APZ42_024054, Inactive dipeptidyl peptidase 10, Daphnia magna [A0A164UG38]

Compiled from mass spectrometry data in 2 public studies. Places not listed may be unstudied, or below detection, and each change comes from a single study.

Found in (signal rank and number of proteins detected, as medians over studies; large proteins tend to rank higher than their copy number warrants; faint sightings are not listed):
• gut: #760 of 5000 (1 study)
• whole organism: #660 of 2300 (1 study)
• whole body: #1100 of 4400 (1 study)